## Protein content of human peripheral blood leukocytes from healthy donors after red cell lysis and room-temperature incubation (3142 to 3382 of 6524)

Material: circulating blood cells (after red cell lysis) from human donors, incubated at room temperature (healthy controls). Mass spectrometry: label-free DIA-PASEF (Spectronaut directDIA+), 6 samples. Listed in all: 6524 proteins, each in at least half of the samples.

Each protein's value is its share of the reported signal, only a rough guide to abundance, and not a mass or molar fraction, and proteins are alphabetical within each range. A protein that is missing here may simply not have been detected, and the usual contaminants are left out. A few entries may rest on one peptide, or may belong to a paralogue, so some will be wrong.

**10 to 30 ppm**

| gene | name |
| --- | --- |
| ABCF3 | ATP-binding cassette sub-family F member 3 |
| ABHD17A | Alpha/beta hydrolase domain-containing protein 17A |
| ABI3 | ABI gene family member 3 |
| ACOT1 | Acyl-coenzyme A thioesterase 1 |
| ACP3 | Prostatic acid phosphatase |
| ADAP1 | Arf-GAP with dual PH domain-containing protein 1 |
| AGTPBP1 | Cytosolic carboxypeptidase 1 |
| AHSP | Alpha-hemoglobin-stabilizing protein |
| ALDH1B1 | Aldehyde dehydrogenase X, mitochondrial |
| ANO6 | Anoctamin-6 |
| APOC3 | Apolipoprotein C-III |
| ARID1A | AT-rich interactive domain-containing protein 1A |
| ARL2 | ADP-ribosylation factor-like protein 2 |
| ASMTL | Probable bifunctional dTTP/UTP pyrophosphatase/methyltransferase protein |
| ATG5 | Autophagy protein 5 |
| AZGP1 | Zinc-alpha-2-glycoprotein |
| BCAS3 | BCAS3 microtubule associated cell migration factor |
| BCL10 | B-cell lymphoma/leukemia 10 |
| BIN1 | Myc box-dependent-interacting protein 1 |
| BORCS7 | BLOC-1-related complex subunit 7 |
| CA3 | Carbonic anhydrase 3 |
| CARD8 | Caspase recruitment domain-containing protein 8 |
| CARMIL2 | Capping protein, Arp2/3 and myosin-I linker protein 2 |
| CASP7 | Caspase-7 |
| CC2D1B | Coiled-coil and C2 domain-containing protein 1B |
| CCM2 | Cerebral cavernous malformations 2 protein |
| CD151 | CD151 antigen |
| CD247 | T-cell surface glycoprotein CD3 zeta chain |
| CD3E | T-cell surface glycoprotein CD3 epsilon chain |
| CD84 | SLAM family member 5 |
| CEACAM6 | Cell adhesion molecule CEACAM6 |
| CERS2 | Ceramide synthase 2 |
| CFAP20 | Cilia- and flagella-associated protein 20 |
| CHMP4A | Charged multivesicular body protein 4a |
| CLNS1A | Methylosome subunit pICln |
| CMC2 | COX assembly mitochondrial protein 2 homolog |
| CNOT10 | CCR4-NOT transcription complex subunit 10 |
| CNOT9 | CCR4-NOT transcription complex subunit 9 |
| COA3 | Cytochrome c oxidase assembly factor 3 homolog, mitochondrial |
| COMMD1 | COMM domain-containing protein 1 |
| CPSF1 | Cleavage and polyadenylation specificity factor subunit 1 |
| CSF2RA | Granulocyte-macrophage colony-stimulating factor receptor subunit alpha |
| CSNK1A1 | Casein kinase I isoform alpha |
| CSNK2A1 | Casein kinase II subunit alpha |
| CUL4A | Cullin-4A |
| DAP | Death-associated protein 1 |
| DDX18 | ATP-dependent RNA helicase DDX18 |
| DDX21 | Nucleolar RNA helicase 2 |
| DDX41 | Probable ATP-dependent RNA helicase DDX41 |
| DENND3 | DENN domain-containing protein 3 |
| DENND4B | DENN domain-containing protein 4B |
| DFFA | DNA fragmentation factor subunit alpha |
| DIS3 | Exosome complex exonuclease RRP44 |
| DMAC2L | ATP synthase subunit s, mitochondrial |
| DNAJB6 | DnaJ homolog subfamily B member 6 |
| DNAJC17 | DnaJ homolog subfamily C member 17 |
| DNAJC19 | Mitochondrial import inner membrane translocase subunit TIM14 |
| DNAJC5 | DnaJ homolog subfamily C member 5 |
| DTD1 | D-aminoacyl-tRNA deacylase 1 |
| DYRK1A | Dual specificity tyrosine-phosphorylation-regulated kinase 1A |
| EEFSEC | Selenocysteine-specific elongation factor |
| EIF4E3 | Eukaryotic translation initiation factor 4E type 3 |
| ERI3 | ERI1 exoribonuclease 3 |
| EXOC3 | Exocyst complex component 3 |
| EXOSC9 | Exosome complex component RRP45 |
| F2 | Prothrombin |
| FAM50A | Protein FAM50A |
| FARSA | Phenylalanine--tRNA ligase alpha subunit |
| FBXO4 | F-box only protein 4 |
| FLI1 | Friend leukemia integration 1 transcription factor |
| FN3K | Fructosamine-3-kinase |
| FPR2 | N-formyl peptide receptor 2 |
| GAS7 | Growth arrest-specific protein 7 |
| GHDC | GH3 domain-containing protein |
| GLE1 | mRNA export factor GLE1 |
| GMEB1 | Glucocorticoid modulatory element-binding protein 1 |
| GSTM3 | Glutathione S-transferase Mu 3 |
| GTF3C5 | General transcription factor 3C polypeptide 5 |
| HIBADH | 3-hydroxyisobutyrate dehydrogenase, mitochondrial |
| HMOX1 | Heme oxygenase 1 |
| HSPA14 | Heat shock 70 kDa protein 14 |
| IFIT3 | Interferon-induced protein with tetratricopeptide repeats 3 |
| IGHV3-23/IGHV3-30/IGHV3-30-5 | Immunoglobulin heavy variable 3-23 |
| IGHV3OR16-9 | Immunoglobulin heavy variable 3/OR16-9 (non-functional) |
| INPP5B | Type II inositol 1,4,5-trisphosphate 5-phosphatase |
| INPPL1 | Phosphatidylinositol 3,4,5-trisphosphate 5-phosphatase 2 |
| IPO4 | Importin-4 |
| IPO9 | Importin-9 |
| ITGAV | Integrin alpha-V |
| ITIH2 | Inter-alpha-trypsin inhibitor heavy chain H2 |
| JAML | Junctional adhesion molecule-like |
| JTB | Protein JTB |
| KAT8 | Histone acetyltransferase KAT8 |
| KCNF1 | Voltage-gated potassium channel regulatory subunit KCNF1 |
| KLHL22 | Kelch-like protein 22 |
| KPNA4 | Importin subunit alpha-3 |
| LARP1 | La-related protein 1 |
| LDLRAP1 | Low density lipoprotein receptor adapter protein 1 |
| LEMD2 | LEM domain-containing protein 2 |
| LILRA2 | Leukocyte immunoglobulin-like receptor subfamily A member 2 |
| LILRA5 | Leukocyte immunoglobulin-like receptor subfamily A member 5 |
| LPP | Lipoma-preferred partner |
| LZTR1 | Leucine-zipper-like transcriptional regulator 1 |
| MAFG | Transcription factor MafG |
| MAP2K4 | Dual specificity mitogen-activated protein kinase kinase 4 |
| MAST3 | Microtubule-associated serine/threonine-protein kinase 3 |
| MCCC1 | Methylcrotonoyl-CoA carboxylase subunit alpha, mitochondrial |
| MCM3 | DNA replication licensing factor MCM3 |
| MCM5 | DNA replication licensing factor MCM5 |
| MEAF6 | Chromatin modification-related protein MEAF6 |
| MED8 | Mediator of RNA polymerase II transcription subunit 8 |
| METTL3 | N(6)-adenosine-methyltransferase catalytic subunit METTL3 |
| METTL9 | Protein-L-histidine N-pros-methyltransferase |
| MICU1 | Calcium uptake protein 1, mitochondrial |
| MICU2 | Calcium uptake protein 2, mitochondrial |
| MPG | DNA-3-methyladenine glycosylase |
| MRPL22 | Large ribosomal subunit protein uL22m |
| MRPS23 | Small ribosomal subunit protein mS23 |
| MT2A/MT1E/MT1G/… | Metallothionein-2 |
| MTHFS | 5-formyltetrahydrofolate cyclo-ligase |
| MTMR1 | Phosphatidylinositol-3-phosphate phosphatase MTMR1 |
| MVB12B | Multivesicular body subunit 12B |
| MX2 | Interferon-induced GTP-binding protein Mx2 |
| MZB1 | Marginal zone B- and B1-cell-specific protein |
| NCEH1 | Neutral cholesterol ester hydrolase 1 |
| NCLN | BOS complex subunit NCLN |
| NEDD9 | Enhancer of filamentation 1 |
| NEMF | Ribosome quality control complex subunit NEMF |
| NHLRC3 | NHL repeat-containing protein 3 |
| NIF3L1 | NIF3-like protein 1 |
| NMNAT1 | Nicotinamide/nicotinic acid mononucleotide adenylyltransferase 1 |
| NOL9 | Polynucleotide 5'-hydroxyl-kinase NOL9 |
| NOLC1 | Nucleolar and coiled-body phosphoprotein 1 |
| NOP2 | 28S rRNA (cytosine(4447)-C(5))-methyltransferase |
| NT5C3A | Cytosolic 5'-nucleotidase 3A |
| NT5DC1 | 5'-nucleotidase domain-containing protein 1 |
| NTAN1 | Protein N-terminal asparagine amidohydrolase |
| P2RX4 | P2X purinoceptor 4 |
| PBRM1 | Protein polybromo-1 |
| PCSK6 | Proprotein convertase subtilisin/kexin type 6 |
| PDLIM2 | PDZ and LIM domain protein 2 |
| PEA15 | Astrocytic phosphoprotein PEA-15 |
| PFKFB3 | 6-phosphofructo-2-kinase/fructose-2,6-bisphosphatase 3 |
| PGK2 | Phosphoglycerate kinase 2 |
| PGM3 | phosphoacetylglucosamine mutase |
| PIGS | GPI-anchor transamidase component PIGS |
| PIGT | GPI-anchor transamidase component PIGT |
| PIH1D1 | PIH1 domain-containing protein 1 |
| PIK3C3 | Phosphatidylinositol 3-kinase catalytic subunit type 3 |
| PLCB3 | 1-phosphatidylinositol 4,5-bisphosphate phosphodiesterase beta-3 |
| POLR2H | DNA-directed RNA polymerases I, II, and III subunit RPABC3 |
| PPAT | Amidophosphoribosyltransferase |
| PPOX | Protoporphyrinogen oxidase |
| PPP1R3D | Protein phosphatase 1 regulatory subunit 3D |
| PPP2R5E | Serine/threonine-protein phosphatase 2A 56 kDa regulatory subunit epsilon isoform |
| PPP3CC | Serine/threonine-protein phosphatase 2B catalytic subunit gamma isoform |
| PPWD1 | Peptidylprolyl isomerase domain and WD repeat-containing protein 1 |
| PROS1 | Vitamin K-dependent protein S |
| PSEN2 | Presenilin |
| PSMG2 | Proteasome assembly chaperone 2 |
| PTEN | Phosphatidylinositol 3,4,5-trisphosphate 3-phosphatase and dual-specificity protein phosphatase PTEN |
| PTER | N-acetyltaurine hydrolase |
| Q6ZSR6 | Putative uncharacterized protein FLJ45256 |
| RABEP1 | Rab GTPase-binding effector protein 1 |
| RASA2 | Ras GTPase-activating protein 2 |
| RBKS | Ribokinase |
| RBP4 | Retinol-binding protein 4 |
| REXO2 | Oligoribonuclease, mitochondrial |
| RGCC | Regulator of cell cycle RGCC |
| RNASE9 | Inactive ribonuclease-like protein 9 |
| RPL35A | Large ribosomal subunit protein eL33 |
| RPL37A | Large ribosomal subunit protein eL43 |
| RRP9 | U3 small nucleolar RNA-interacting protein 2 |
| RTF1 | RNA polymerase-associated protein RTF1 homolog |
| RUNX1 | Runt-related transcription factor 1 |
| SAA4 | Serum amyloid A-4 protein |
| SAMSN1 | SAM domain-containing protein SAMSN-1 |
| SAP130 | Sin3A associated protein 130 |
| SCAMP1 | Secretory carrier-associated membrane protein 1 |
| SEC24D | Protein transport protein Sec24D |
| SELPLG | P-selectin glycoprotein ligand 1 |
| SERINC1 | Serine incorporator 1 |
| SERINC3 | Serine incorporator 3 |
| SERPINB2 | Plasminogen activator inhibitor 2 |
| SFT2D2 | Vesicle transport protein SFT2B |
| SGPL1 | Sphingosine-1-phosphate lyase 1 |
| SIGLEC9 | Sialic acid-binding Ig-like lectin 9 |
| SLC15A3 | Solute carrier family 15 member 3 |
| SLC25A46 | Mitochondrial outer membrane protein SLC25A46 |
| SLC4A1AP | Kanadaptin |
| SMAP1 | Stromal membrane-associated protein 1 |
| SMPD1 | Sphingomyelin phosphodiesterase |
| STRIP2 | Striatin-interacting protein 2 |
| STRN3 | Striatin-3 |
| STX4 | Syntaxin-4 |
| STX8 | Syntaxin-8 |
| TAOK1 | Serine/threonine-protein kinase TAO1 |
| TBC1D22A | TBC1 domain family member 22A |
| TCF7 | Transcription factor 7 |
| TEX264 | Testis-expressed protein 264 |
| THEM4 | Acyl-coenzyme A thioesterase THEM4 |
| THOC3 | THO complex subunit 3 |
| TK2 | Thymidine kinase 2, mitochondrial |
| TMC6 | Transmembrane channel-like protein 6 |
| TMEM106B | Transmembrane protein 106B |
| TMEM40 | Transmembrane protein 40 |
| TMEM50A | Transmembrane protein 50A |
| TMUB1 | Transmembrane and ubiquitin-like domain-containing protein 1 |
| TOMM34 | Mitochondrial import receptor subunit TOM34 |
| TRAF1 | TNF receptor-associated factor 1 |
| TRAPPC11 | Trafficking protein particle complex subunit 11 |
| TRAPPC12 | Trafficking protein particle complex subunit 12 |
| TRAPPC4 | Trafficking protein particle complex subunit 4 |
| TRAPPC6B | Trafficking protein particle complex subunit 6B |
| TSR2 | Pre-rRNA-processing protein TSR2 homolog |
| TTC39C | Tetratricopeptide repeat protein 39C |
| TTYH3 | Protein tweety homolog 3 |
| TUBGCP2 | Gamma-tubulin complex component 2 |
| TXNIP | Thioredoxin-interacting protein |
| UBE2A | Ubiquitin-conjugating enzyme E2 A |
| UBE2E1 | Ubiquitin-conjugating enzyme E2 E1 |
| UBE2R2 | Ubiquitin-conjugating enzyme E2 R2 |
| UBE2Z | Ubiquitin-conjugating enzyme E2 Z |
| UBFD1 | Ubiquitin domain-containing protein UBFD1 |
| UBR1 | E3 ubiquitin-protein ligase UBR1 |
| UNC119 | Protein unc-119 homolog A |
| URM1 | Ubiquitin-related modifier 1 |
| VAMP3 | Vesicle-associated membrane protein 3 |
| VIPAS39 | Spermatogenesis-defective protein 39 homolog |
| VPS33B | Vacuolar protein sorting-associated protein 33B |
| VWA5A | von Willebrand factor A domain-containing protein 5A |
| WDFY4 | WD repeat- and FYVE domain-containing protein 4 |
| WDR13 | WD repeat-containing protein 13 |
| WDR33 | pre-mRNA 3' end processing protein WDR33 |
| WDR37 | WD repeat-containing protein 37 |
| WWP2 | NEDD4-like E3 ubiquitin-protein ligase WWP2 |
| XRN1 | 5'-3' exoribonuclease 1 |
| YY1 | Transcriptional repressor protein YY1 |
| ZC3H15 | Zinc finger CCCH domain-containing protein 15 |
| ZFR | Zinc finger RNA-binding protein |
| ZNF107 | Zinc finger protein 107 |